Title: A0A0D9SAC9 – Small ribosomal subunit protein eS28, Chlorocebus sabaeus

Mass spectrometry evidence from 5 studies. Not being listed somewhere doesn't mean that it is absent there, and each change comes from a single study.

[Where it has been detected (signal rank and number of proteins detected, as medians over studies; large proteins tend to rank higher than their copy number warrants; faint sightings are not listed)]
COS-7 cells [no. 160 of 7900 (1 study)]
Vero E6 cells (Chlorocebus sabaeus with Severe acute respiratory syndrome coronavirus 2) [no. 800 of 4300 (4 studies, 240 to 3500)]
Vero E6 cells [no. 1900 of 5100 (2 studies, 180 to 3700)]